Title: Lipidome of mouse pancreatic cancer cells sorted from orthotopic tumors in hosts with intact myeloid arginase 1, safflower oil control

Mouse pancreatic ductal adenocarcinoma cells carrying a YFP marker were implanted into the pancreas of C57BL/6 mice with floxed Arg1 but no Lyz2-Cre. Myeloid cells in these mice keep arginase 1, which breaks down arginine, so the tumors become arginine-deprived. The mice were gavaged daily for four weeks with safflower oil, the control oil in a study of the PUFA-rich tung oil. The tumors were then enzymatically dissociated and the YFP-positive cancer cells were collected by flow sorting for lipid analysis in positive ion mode.

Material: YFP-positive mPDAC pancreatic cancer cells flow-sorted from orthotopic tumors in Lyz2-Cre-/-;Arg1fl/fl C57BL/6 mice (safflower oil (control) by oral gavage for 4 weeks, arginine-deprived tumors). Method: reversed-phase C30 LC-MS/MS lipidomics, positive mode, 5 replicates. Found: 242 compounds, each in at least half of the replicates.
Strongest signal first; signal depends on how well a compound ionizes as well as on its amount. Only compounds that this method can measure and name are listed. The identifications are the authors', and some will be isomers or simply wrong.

TG 16:0_18:0_18:0; PC O-32:1; TG 18:0_36:2; TG 16:0_18:0_20:0; TG 16:0_18:0_20:4; TG O-18:1_14:0_16:0; PC O-34:1; TG O-16:0_18:1_20:4; TG O-16:0_18:0_22:4; PC 38:6.
TG 16:0_18:1_20:4; TG 14:1_18:0_20:0; TG 18:2_18:2_20:4; TG 18:0_18:1_18:2; TG 15:0_16:1_18:1; TG 14:0_16:0_18:1; TG O-18:0_18:1_18:2; TG 15:0_18:1_18:2; TG 18:0_18:2_18:2; TG 16:0_16:0_16:0.
TG 18:2_37:1; TG 16:0_17:1_18:1; TG 18:0_18:1_20:4; PC 38:4; TG 18:1_18:2_20:2; PE P-18:0_20:4; TG 16:0_18:0_22:6; TG 14:0_18:0_24:0; PE 38:4; TG 14:0_16:1_18:1.
TG 16:0_18:0_20:1; TG 18:0_18:2_20:0; TG 16:2_20:1_22:1; TG 16:0_18:1_24:4; PC 18:2_18:1; TG 18:0_18:0_20:4; PC 40:8; CE 22:6; TG 14:0_16:0_16:0; TG O-18:0_18:1_20:4.
TG 18:0_20:4_22:5; PC 33:2; TG 14:0_19:0_19:0; TG 18:0_18:2_20:4; PE 18:0_22:6; PE 18:0_20:4; TG 20:1_36:2; PC 36:2; PE 18:0_18:1; TG 12:0_22:0_22:0.
TG 16:0_18:2_22:6; DG 19:2; TG 16:0_16:1_18:0; PC O-34:2; Cer 18:0;O2/24:0; TG 16:0_16:1_18:1; CE 20:4; TG 15:0_16:0_18:1; Coenzyme Q10; SM 44:4;O2.
TG 16:0_18:0_18:2; TG 18:0_18:2_22:5; PC O-38:7; TG 16:1_16:1_18:2; DG 18:1_18:2; TG 18:0_20:0_20:4; TG O-18:0_14:0_16:0; SM 42:0;O2; TG 16:0_18:1_18:1; TG 18:1_18:2_22:6.
SM 34:1;O2; TG O-16:0_18:0_20:4; CE 22:4; TG 22:6_38:5; TG O-18:1_16:0_18:2; TG 18:1_18:2_22:0; TG 18:1_20:4_22:6; TG 16:0_16:0_18:0; PC 34:2; TG 18:2_18:2_24:0.
TG 16:0_18:0_22:4; SM 41:3;O2; TG 20:4_20:4_20:4; TG O-16:0_16:0_18:1; Cer 18:0;O2/24:1; PC 40:7; TG 16:1_18:1_22:0; PC 36:4; TG 18:2_40:1; TG 18:0_18:2_24:3.
LPC 18:0; TG 16:0_17:0_18:0; SM 22:1;O3; TG O-18:0_16:0_20:3; PE 36:2; TG 16:0_16:1_20:4; PC 33:0; Cer 18:1;O2/24:0; TG 16:0_17:0_18:1; TG 12:0_16:0_18:2.
PC 40:6; TG 18:1_20:1_22:5; Cholesterol; TG 16:2_22:4_22:4; TG 18:0_18:2_20:2; TG O-16:0_16:0_20:4; TG 14:0_16:1_18:2; PC 33:3; TG 14:0_18:2_20:4; TG 16:0_18:1_18:2.
TG 16:0_16:3_18:2; DG 18:0_18:0; TG O-16:0_18:1_22:6; PE 16:0_22:6; LPC 30:0; TG 16:0_18:1_24:0; PE P-18:0_22:6; TG O-16:1_18:0_18:0; PE 34:2; PC 31:0.
TG 12:1_24:1_24:2; TG 17:0_18:1_18:1; TG 16:0_18:0_24:0; PE P-18:0_18:2; SM 40:0;O2; TG 18:1_18:1_24:0; TG 18:0_32:1; TG 18:0_18:0_18:2; HexCer 18:1;O2/16:0; PC 31:2.
TG O-16:0_18:2_22:4; TG 18:2_18:2_24:4; PC O-34:0; PC 30:0; PE P-16:0/20:4; TG O-16:0_18:0_18:2; PE 20:4_16:0; PC 16:0_18:1; LPE 18:1; TG O-16:0_16:0_18:0.
DG 16:0_18:0; PC 34:3; TG O-18:0_16:0_18:0; PE O-40:8; PE P-18:1_22:6; TG 20:2_20:4_22:4; PC O-32:0; TG 15:0_16:0_18:0; TG O-16:0_16:0_18:2; TG 20:4_20:4_22:6.
SM 42:1;O2; PC O-38:4; PE P-18:0/18:1; TG 16:0_18:2_20:5; TG 16:0_18:2_20:4; TG 18:0_20:4_22:4; TG 18:0_18:2_22:4; TG 14:1_16:0_18:2; TG 18:0_18:1_24:0; TG 18:0_30:1.
TG 18:0_18:1_22:6; LPC 18:2; PC O-34:3; TG 17:0_18:0_18:1; PC O-36:4; PE O-38:8; TG 18:0_18:2_24:0; HexCer 42:2;O2; LPE 20:4; TG 20:4_20:4_22:4.
TG 16:0_18:1_20:1; PC 36:1; PA O-20:2_18:2; DG 16:0_18:2; PC O-36:3; TG 18:1_18:2_20:4; PE-Cer 18:1;O2/16:0; TG 16:0_16:0_22:6; HexCer 18:1;O2/24:0; TG 16:1_18:1_18:1.
PI 18:0_20:4; DG 18:0_20:4; TG O-18:0_16:0_18:1; SM 42:3;O2; LPC 16:0; PA O-18:2_18:2; TG 18:1_18:2_18:2; PC 34:0; PE P-16:0/22:6; SM 36:4;O2.
PE 34:1; TG 16:0_18:2_24:0; TG O-18:0_18:1_22:4; DG 18:0_18:2; PE 40:7; PC 38:3; TG O-16:0_20:4_20:4; PC 16:0_16:0; TG 14:0_22:0_22:4; TG 16:0_18:2_18:3.
SM 34:0;O2; TG O-16:0_16:1_18:1; TG 16:1_18:1_24:0; TG 16:1_18:2_20:3; TG 17:0_18:2_18:2; PE P-16:0_18:2; TG 14:0_18:2_22:6; Cer 18:1;O2/16:0; TG 16:1_18:1_18:2; TG 16:2_34:2.
TG 18:1_18:2_20:3; PA 18:1_24:1; TG 18:1_18:1_26:1; TG 20:4_40:1; TG 27:1_32:2; PE P-16:0_18:1; TG O-20:0_16:0_18:1; TG O-20:0_16:0_18:2; TG 18:0_18:2_24:1; PC O-36:2.
PE 40:4; TG 18:1_18:1_20:4; PC 38:2; TG 22:6_40:5; DG 18:2_18:2; TG 16:0_40:9; TG 16:1_18:2_22:6; SM 36:3;O2; LPE 19:1; PC 38:5.
SM 40:1;O2; TG 18:2_20:0_24:0; TG 15:0_16:0_16:0; PC 32:1; PC 18:0_20:4; PC 40:4; TG 22:6_42:8; TG 18:0_18:2_22:6; SM 42:2;O2; TG 18:0_20:4_22:6.
PC 40:5; Coenzyme Q9.

Triacylglycerols dominate the list, many of them carrying arachidonate (20:4) or linoleate (18:2), alongside ether-linked phosphatidylcholines such as PC O-32:1 and PC O-34:1 and the plasmalogen PE P-18:0_20:4. Acyl-chain assignments come from automated annotation and should be taken as tentative. Positive-mode detection under-represents anionic phospholipids such as PI and PS.